## PA1110 Dual-specificity RNA pseudouridine synthase RluF, Pseudomonas aeruginosa

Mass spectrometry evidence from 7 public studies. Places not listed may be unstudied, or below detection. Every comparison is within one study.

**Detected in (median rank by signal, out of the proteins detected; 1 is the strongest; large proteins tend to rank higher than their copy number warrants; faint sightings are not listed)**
- cultured cells (Pseudomonas aeruginosa with Pseudomonas phage WCHPA-P1): rank 1400 of 3400 (1 study)
- cultured cells (Pseudomonas aeruginosa with Pseudomonas phage phiKZ): rank 1700 of 2700 (1 study)
- cultured cells: rank 2100 of 3800 (5 studies, 1600 to 2500)